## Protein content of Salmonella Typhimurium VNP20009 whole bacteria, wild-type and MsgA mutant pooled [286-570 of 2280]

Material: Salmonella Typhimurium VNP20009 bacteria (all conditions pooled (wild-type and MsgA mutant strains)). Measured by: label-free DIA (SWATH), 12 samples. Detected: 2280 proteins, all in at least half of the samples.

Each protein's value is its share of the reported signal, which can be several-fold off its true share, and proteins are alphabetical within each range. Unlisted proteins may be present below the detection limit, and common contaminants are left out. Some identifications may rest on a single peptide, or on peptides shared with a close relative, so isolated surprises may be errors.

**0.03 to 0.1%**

| Symbol | Protein id | Description |
| --- | --- | --- |
| accA | P0A1C3 | Acetyl-coenzyme A carboxylase carboxyl transferase subunit alpha |
| acnA | Q8ZP52 | Aconitate hydratase A |
| agp | O33921 | Glucose-1-phosphatase |
| ahpF | P19480 | Alkyl hydroperoxide reductase subunit F |
| apbC | Q8ZNN5 | Iron-sulfur cluster carrier protein |
| arcB | Q8ZK35 | Ornithine carbamoyltransferase, catabolic |
| argS | P0CL51 | Arginine--tRNA ligase |
| arnA | O52325 | Bifunctional polymyxin resistance protein ArnA |
| aroB | P77980 | 3-dehydroquinate synthase |
| aroK | P63601 | Shikimate kinase 1 |
| aroL | P63603 | Shikimate kinase 2 |
| asd | P0A1F8 | Aspartate-semialdehyde dehydrogenase |
| aspS | Q8ZNV2 | Aspartate--tRNA ligase |
| atpC | P0A1B7 | ATP synthase epsilon chain |
| atpF | Q7CPE4 | ATP synthase subunit b |
| atpH | Q7CPE5 | ATP synthase subunit delta |
| bamA | Q8ZRP0 | Outer membrane protein assembly factor BamA |
| bamB | H9L451 | Outer membrane protein assembly factor BamB |
| bfr | O68926 | Bacterioferritin |
| bipA | H9L427 | Large ribosomal subunit assembly factor BipA |
| carB | P14846 | Carbamoyl phosphate synthase large chain |
| cbiH | Q05590 | Probable cobalt-factor III C(17)-methyltransferase |
| cdh | P26219 | CDP-diacylglycerol pyrophosphatase |
| cheW | P06110 | Chemotaxis protein CheW |
| cheY | P0A2D5 | Chemotaxis protein CheY |
| citF | Q8ZR12 | Citrate lyase alpha chain |
| cpxR | Q8ZKR6 | Transcriptional regulatory protein CpxR |
| cybC | P63727 | Soluble cytochrome b562 |
| cyoB | Q7CR27 | Cytochrome bo(3) ubiquinol oxidase subunit 1 |
| cypD | Q8ZRB8 | Periplasmic chaperone PpiD |
| cysK | P0A1E3 | Cysteine synthase A |
| cysS | Q8ZR68 | Cysteine--tRNA ligase |
| dacA | Q8ZR02 | serine-type D-Ala-D-Ala carboxypeptidase |
| dcrB | Q7CPJ3 | Inner membrane lipoprotein DcrB |
| dcuA | Q8ZKC2 | C4-dicarboxylate transporter |
| def | Q8ZLM7 | Peptide deformylase |
| degQ | Q8ZLQ1 | peptidase Do |
| dnaJ | P0A1G7 | Chaperone protein DnaJ |
| edd | Q8ZNW3 | Phosphogluconate dehydratase |
| elaB | Q7CQ55 | Inner membrane protein |
| erpA | Q7CR66 | Iron-sulfur cluster insertion protein ErpA |
| eutM | P41791 | Bacterial microcompartment shell protein EutM |
| fabD | O85140 | Malonyl CoA-acyl carrier protein transacylase |
| fabH | O85139 | Beta-ketoacyl-[acyl-carrier-protein] synthase III |
| fbaB | Q7CQ97 | Fructose-bisphosphate aldolase class 1 |
| ffh | Q7CPZ7 | Signal recognition particle protein |
| fliY | H9L419 | L-cystine-binding protein TcyJ |
| fljB | P52616 | Phase 2 flagellin |
| frdB | Q8ZKB4 | Succinate dehydrogenase iron-sulfur subunit |
| frdD | P67645 | Fumarate reductase subunit D |
| fruA | Q8ZNK5 | Fructose-specific transport protein |
| fruK | Q7CQ78 | Phosphofructokinase |
| ftn | Q8ZNU4 | Ferritin |
| ftsY | Q8ZLE9 | Signal recognition particle receptor FtsY |
| fur | Q7CQY3 | Ferric uptake regulation protein |
| galE | P22715 | UDP-glucose 4-epimerase |
| galF | P0A2K7 | UTP--glucose-1-phosphate uridylyltransferase |
| galK | P22713 | Galactokinase |
| garR | Q8ZLV8 | 2-hydroxy-3-oxopropionate reductase |
| glmS | Q8ZKX1 | Glutamine--fructose-6-phosphate aminotransferase [isomerizing] |
| glmU | Q8ZKX0 | Bifunctional protein GlmU |
| glnA | P0A1P6 | Glutamine synthetase |
| glnS | Q8ZQX5 | Glutamine--tRNA ligase |
| gloA | P0A1Q2 | Lactoylglutathione lyase |
| glpC | Q8ZNG3 | Anaerobic glycerol-3-phosphate dehydrogenase subunit C |
| glpR | Q8ZLH6 | Transcriptional repressor of the glp operon |
| glpT | Q8ZNG6 | Glycerol-3-phosphate transporter |
| gltI | Q9ZF60 | Glutamate/aspartate import solute-binding protein |
| glyQ | Q8ZL95 | Glycine--tRNA ligase alpha subunit |
| glyS | Q8ZL96 | Glycine--tRNA ligase beta subunit |
| gmk | Q9X6M5 | Guanylate kinase |
| gshB | P58580 | Glutathione synthetase |
| guaA | Q8ZN60 | GMP synthase [glutamine-hydrolyzing] |
| guaB | Q8ZN59 | Inosine-5'-monophosphate dehydrogenase |
| guaC | Q8ZRT5 | GMP reductase |
| gyrA | P37411 | DNA gyrase subunit A |
| gyrB | P0A2I3 | DNA gyrase subunit B |
| hemB | Q7CR48 | Delta-aminolevulinic acid dehydratase |
| hemL | P0CL07 | Glutamate-1-semialdehyde 2,1-aminomutase |
| hemX | Q9L6Q4 | Uroporphyrinogen III methylase |
| hflC | Q7CP96 | Protein HflC |
| hflK | Q8ZKA4 | Protein HflK |
| hisJ | P02910 | Histidine-binding periplasmic protein |
| hisS | O52765 | Histidine--tRNA ligase |
| hldE | Q7CPR9 | Bifunctional protein HldE |
| hpf | P26983 | Ribosome hibernation promoting factor |
| hslV | P0A271 | ATP-dependent protease subunit HslV |
| hybC | Q8ZM16 | hydrogenase (acceptor) |
| hypB | Q8ZMI7 | Hydrogenase maturation factor HypB |
| ilvE | P0A1A5 | Branched-chain-amino-acid aminotransferase |
| katG | P17750 | Catalase-peroxidase |
| kbl | P37419 | 2-amino-3-ketobutyrate coenzyme A ligase |
| kdsB | Q8ZQC0 | 3-deoxy-manno-octulosonate cytidylyltransferase |
| ldhA | Q8ZP91 | NAD-dependent fermentative D-lactate dehydrogenase |
| lepA | P0A1W4 | Elongation factor 4 |
| leuS | Q8ZQZ6 | Leucine--tRNA ligase |
| lipA | Q8ZR04 | Lipoyl synthase |
| lldD | Q8ZL61 | L-lactate dehydrogenase |
| lpxA | P32200 | Acyl-[acyl-carrier-protein]--UDP-N-acetylglucosamine O-acyltransferase |
| maeA | Q8ZPE8 | NAD-dependent malic enzyme |
| maeB | Q9ZFV8 | NADP-dependent malic enzyme |
| malE | P19576 | Maltose/maltodextrin-binding periplasmic protein |
| malM | P26478 | Maltose operon periplasmic protein |
| manA | P25081 | Mannose-6-phosphate isomerase |
| maoP | Q7CPD8 | Macrodomain Ori protein |
| map | P0A1X6 | Methionine aminopeptidase |
| mdoG | P67557 | Glucans biosynthesis protein G |
| metG | Q8ZNN4 | Methionine--tRNA ligase |
| mgsA | P65350 | Methylglyoxal synthase |
| miaB | Q9RCI2 | tRNA-2-methylthio-N(6)-dimethylallyladenosine synthase |
| moaC | Q8ZQQ1 | Cyclic pyranopterin monophosphate synthase |
| moaE | P65398 | Molybdopterin synthase catalytic subunit |
| mog | Q8ZS15 | Molybdopterin adenylyltransferase |
| mpl | Q8ZK66 | UDP-N-acetylmuramate--L-alanyl-gamma-D-glutamyl-meso-2,6-diaminoheptandioate ligase |
| mtnN | P60217 | 5'-methylthioadenosine/S-adenosylhomocysteine nucleosidase |
| mukB | Q935S7 | Chromosome partition protein MukB |
| murA | P65454 | UDP-N-acetylglucosamine 1-carboxyvinyltransferase |
| nadE | Q8ZPU5 | NH(3)-dependent NAD(+) synthetase |
| nagE | Q8ZQX6 | Sugar Specific PTS family, n-acetylglucosamine-specific enzyme IIABC |
| nanM | Q8ZQ34 | N-acetylneuraminate epimerase |
| narJ | Q8ZP39 | Nitrate reductase molybdenum cofactor assembly chaperone NarJ |
| narL | Q8ZP34 | Nitrate/nitrite response regulator protein NarL |
| narU | P37593 | Nitrate/nitrite transporter NarU |
| ndh | Q8ZQ05 | Respiratory NADH dehydrogenase 2 |
| nemA | Q8ZPN7 | N-ethylmaleimide reductase |
| nfsB | P15888 | Oxygen-insensitive NAD(P)H nitroreductase |
| nifU | Q7CQ11 | Iron-sulfur cluster assembly scaffold protein IscU |
| nirB | Q8ZLK6 | Nitrite reductase large subunit |
| nirD | P0A229 | Nitrite reductase (NADH) small subunit |
| nlpB | Q8ZN72 | Outer membrane protein assembly factor BamC |
| nrdA | P37426 | Ribonucleoside-diphosphate reductase 1 subunit alpha |
| nuoB | Q7CQ50 | NADH-quinone oxidoreductase subunit B |
| nuoE | P0A1Y8 | NADH-quinone oxidoreductase subunit E |
| nuoF | P33901 | NADH-quinone oxidoreductase subunit F |
| nuoG | P0A1Y4 | NADH-quinone oxidoreductase subunit G |
| nuoH | Q60010 | NADH-quinone oxidoreductase subunit H |
| oppA | P06202 | Periplasmic oligopeptide-binding protein OppA |
| otsA | P0CL06 | Trehalose-6-phosphate synthase |
| parA | Q93GQ8 | Plasmid partition protein A |
| parB | Q93GQ7 | Plasmid partition protein B |
| pduA | P0A1C7 | Bacterial microcompartment shell protein PduA |
| pduE | O31042 | Propanediol dehydratase small subunit |
| pepA | Q8ZK29 | Probable cytosol aminopeptidase |
| pepB | Q9RF52 | Peptidase B |
| pepE | P36936 | Peptidase E |
| pepQ | Q7CPD4 | Xaa-Pro dipeptidase |
| pepT | P26311 | Peptidase T |
| pgl | Q8ZQR4 | 6-phosphogluconolactonase |
| pgm | Q8ZQW9 | Phosphoglucomutase |
| pheS | P67038 | Phenylalanine--tRNA ligase alpha subunit |
| pheT | P15434 | Phenylalanine--tRNA ligase beta subunit |
| phoL | Q7CQY7 | PhoH-like protein |
| pntA | Q8ZPL0 | NAD(P) transhydrogenase subunit alpha |
| pntB | Q7CQK3 | NAD(P) transhydrogenase subunit beta |
| potD | P0A2C7 | Spermidine/putrescine-binding periplasmic protein |
| poxB | Q8ZQF0 | Pyruvate dehydrogenase [ubiquinone] |
| ppc | Q8ZKM0 | Phosphoenolpyruvate carboxylase |
| ppiA | P20753 | Peptidyl-prolyl cis-trans isomerase A |
| ppnP | Q8ZRE7 | Pyrimidine/purine nucleoside phosphorylase |
| prfB | P0A289 | Peptide chain release factor 2 |
| prfC | Q56121 | Peptide chain release factor 3 |
| prlC | P27237 | Oligopeptidase A |
| proC | Q8ZRF0 | Pyrroline-5-carboxylate reductase |
| ptsH | P0AA07 | Phosphocarrier protein HPr |
| purB | Q8ZPZ6 | Adenylosuccinate lyase |
| pykA | Q8ZNW0 | Pyruvate kinase II |
| pyrC | P06204 | Dihydroorotase |
| rbfA | Q8ZLT1 | Ribosome-binding factor A |
| rbsK | Q8ZKV8 | Ribokinase |
| rcsB | P58663 | Transcriptional regulatory protein RcsB |
| rdgB | Q8ZM45 | dITP/XTP pyrophosphatase |
| rfbC | P26394 | dTDP-4-dehydrorhamnose 3,5-epimerase |
| ribA | P66030 | GTP cyclohydrolase-2 |
| ribB | P66032 | 3,4-dihydroxy-2-butanone 4-phosphate synthase |
| ribE | Q8ZPP1 | Riboflavin synthase |
| rimM | P0A2B5 | Ribosome maturation factor RimM |
| rmlA | P26393 | Glucose-1-phosphate thymidylyltransferase |
| rnb | Q8ZP54 | Exoribonuclease 2 |
| rnc | Q56056 | Ribonuclease 3 |
| rne | Q8ZQ17 | Ribonuclease E |
| rodZ | Q8ZN53 | Cytoskeleton protein RodZ |
| rpe | Q8ZLK4 | Ribulose-phosphate 3-epimerase |
| rplW | Q7CPL3 | Large ribosomal subunit protein uL23 |
| rpmH | P0A7P8 | Large ribosomal subunit protein bL34 |
| rpoD | P0A2E3 | RNA polymerase sigma factor RpoD |
| rpoZ | P0A803 | DNA-directed RNA polymerase subunit omega |
| rraB | P0A1U6 | Regulator of ribonuclease activity B |
| rsmG | P64237 | Ribosomal RNA small subunit methyltransferase G |
| sdaA | Q8ZP07 | L-serine dehydratase |
| sdaB | Q8ZMD0 | L-serine dehydratase |
| sdhD | Q7CQX5 | Succinate dehydrogenase hydrophobic membrane anchor subunit |
| secA | Q8ZRT7 | Protein translocase subunit SecA |
| secY | Q8ZLM0 | Protein translocase subunit SecY |
| sixA | Q8ZNA8 | Phosphohistidine phosphatase |
| slp | Q7CQE1 | Outer membrane protein |
| slyA | P40676 | Transcriptional regulator SlyA |
| slyB | P0A1X0 | Outer membrane lipoprotein SlyB |
| solA | P58525 | N-methyl-L-tryptophan oxidase |
| speB | P60656 | Agmatinase |
| srmB | Q8ZMX7 | ATP-dependent RNA helicase SrmB |
| sseA | Q8ZN45 | Sulfurtransferase |
| sspB | Q7CPN4 | Stringent starvation protein B |
| STM1018 | H9L441 | Gifsy-2 prophage protein |
| STM1078 | Q7CQT1 | Cytoplasmic protein |
| STM1123 | Q8ZQ37 | Periplasmic protein |
| STM1133 | Q8ZQ31 | Dehydrogenases and related proteins |
| STM1731 | H9L462 | Catalase |
| STM2340 | Q8ZND5 | Transketolase |
| STM2344 | Q8ZND2 | Phosphotransferase system |
| STM3601 | Q8ZLD0 | Phosphosugar isomerase |
| STM4536 | Q8ZJY1 | PTS permease |
| STM4539 | Q8ZJX8 | Glucosamine-fructose-6-phosphate aminotransferase |
| surA | Q7CR87 | Chaperone SurA |
| tdcC | Q8ZLW1 | Threonine/serine transporter TdcC |
| tdcD | O06961 | Propionate kinase |
| tdcG | Q8ZLW3 | L-serine dehydratase |
| tdh | Q8ZL52 | L-threonine 3-dehydrogenase |
| thrC | Q8ZS18 | Threonine synthase |
| tmaR | P67605 | Pole-localizer protein TmaR |
| tolB | Q8ZQT5 | Tol-Pal system protein TolB |
| trpS | P0A2P2 | Tryptophan--tRNA ligase |
| tyrS | Q7CQK7 | Tyrosine--tRNA ligase |
| ubiK | Q8ZLY9 | Ubiquinone biosynthesis accessory factor UbiK |
| ucpA | P0A2D1 | Oxidoreductase UcpA |
| uxuA | P0A2M7 | Mannonate dehydratase |
| vacB | Q7CP94 | Ribonuclease R |
| yadF | Q8ZRS0 | Carbonic anhydrase |
| yaeH | Q7CR64 | UPF0325 protein YaeH |
| yajG | Q8ZRC1 | Lipoprotein |
| ybaY | Q8ZRB1 | Glycoprotein/polysaccharide metabolism |
| ybeL | Q8ZQZ2 | Cytoplasmic protein |
| ycdX | Q7CQR9 | Probable phosphatase YcdX |
| yceD | P0A1T2 | Large ribosomal RNA subunit accumulation protein YceD |
| ycfP | P67366 | UPF0227 protein YcfP |
| ychF | Q7CQE8 | Ribosome-binding ATPase YchF |
| yciE | Q7CQF8 | Cytoplasmic protein |
| yciF | Q7CQF9 | Cytoplasmic protein |
| ydfZ | Q7CQJ6 | Cytoplasmic protein |
| ydgA | Q8ZPL8 | Periplasmic protein |
| ydgH | Q8ZPL1 | Periplasmic protein |
| ydjA | Q7CQP4 | Putative NAD(P)H nitroreductase |
| yeaG | Q8ZPW2 | Serine/threonine kinase YeaG |
| yebC | P67179 | Probable transcriptional regulatory protein YebC |
| yebR | Q8ZNZ5 | GAF domain-containing protein |
| yfcZ | Q7CQ33 | UPF0381 protein YfcZ |
| yfgD | Q8ZN68 | Arsenate reductase |
| yfiO | Q8ZMW8 | Outer membrane protein assembly factor BamD |
| ygaM | Q8ZML4 | Inner membrane protein |
| ygdH | Q8ZMD2 | Pyrimidine/purine nucleotide 5'-monophosphate nucleosidase |
| ygdI | Q7CPV8 | Lipoprotein |
| ygfZ | Q8ZM80 | tRNA-modifying protein YgfZ |
| yghA | Q8ZM09 | Uncharacterized oxidoreductase YghA |
| yhbL | Q8ZLR6 | Glyoxalase |
| yhbS | Q7CPQ3 | Uncharacterized N-acetyltransferase YhbS |
| yhcH | Q8ZLQ9 | Cytoplasmic protein |
| yibF | Q8ZL68 | Glutathione S-transferase |
| yibN | Q7CPH6 | Uncharacterized protein YibN |
| yicC | Q7CPH3 | Probable endoribonuclease YicC |
| yieF | Q8ZKX9 | Quinone reductase |
| yihD | Q7CPD3 | Protein YihD |
| yjiY | Q8ZJY5 | Carbon starvation protein |
| yjjK | Q8ZJU9 | Energy-dependent translational throttle protein EttA |
| yqfB | Q8ZM79 | N(4)-acetylcytidine amidohydrolase |
| yqhD | Q8ZM07 | Alcohol dehydrogenase |
| zwf | Q8ZNW2 | Glucose-6-phosphate 1-dehydrogenase |

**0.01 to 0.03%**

| Gene name | Accession | Name |
| --- | --- | --- |
| adhP | Q7CQI9 | alcohol dehydrogenase |
| ansB | Q7CPT7 | asparaginase |
| carA | P14845 | Carbamoyl phosphate synthase small chain |
| darP | P60829 | Dual-action ribosomal maturation protein DarP |
| dps | Q7CQV9 | DNA protection during starvation protein |
| ghrA | Q8ZQ30 | Glyoxylate/hydroxypyruvate reductase A |
| ispG | P58671 | 4-hydroxy-3-methylbut-2-en-1-yl diphosphate synthase (flavodoxin) |
| metQ | Q8ZRN1 | D-methionine-binding lipoprotein MetQ |
| mioC | Q7CPE0 | Initiation of chromosome replication |
| pduJ | H9L478 | Bacterial microcompartment shell protein PduJ |
| rapA | Q8ZRV8 | RNA polymerase-associated protein RapA |
| rimP | P67218 | Ribosome maturation factor RimP |
| sra | Q7CQJ0 | Stationary-phase-induced ribosome-associated protein |
| tolC | Q8ZLZ4 | Outer membrane protein TolC |
| uspE | Q8ZP84 | Universal stress protein E |
| ycaR | Q7CQT7 | UPF0434 protein YcaR |
| yciN | Q7CQG4 | Protein YciN |
| yfcD | P65559 | Uncharacterized Nudix hydrolase YfcD |
| yhbG | Q7CPN9 | Lipopolysaccharide export system ATP-binding protein LptB |
| yjbR | Q8ZKH3 | Cytoplasmic protein |